== Mus musculus Gpr176 (G-protein coupled receptor 176) ==

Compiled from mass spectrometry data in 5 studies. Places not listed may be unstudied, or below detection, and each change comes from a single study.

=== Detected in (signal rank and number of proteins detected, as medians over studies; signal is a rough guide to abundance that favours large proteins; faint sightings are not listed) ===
embryonic fibroblasts | #4300 of 6400 (5 studies, 4200 to 5300)

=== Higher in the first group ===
CYLD-deficient vs wild-type, day 3 of reprogramming [mouse embryonic fibroblasts and early iPSC colonies during reprogramming with Yamanaka factors]: 1.8-fold (n=3)
CYLD-deficient vs wild-type, day 4 of reprogramming [mouse embryonic fibroblasts and early iPSC colonies during reprogramming with Yamanaka factors]: 2-fold (n=3)

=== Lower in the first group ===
day 3 vs day 0 of reprogramming, wild-type [mouse embryonic fibroblasts and early iPSC colonies during reprogramming with Yamanaka factors]: 3.4-fold (n=3)
day 3 vs day 0 of reprogramming, CYLD-deficient [mouse embryonic fibroblasts and early iPSC colonies during reprogramming with Yamanaka factors]: 2.5-fold (n=3)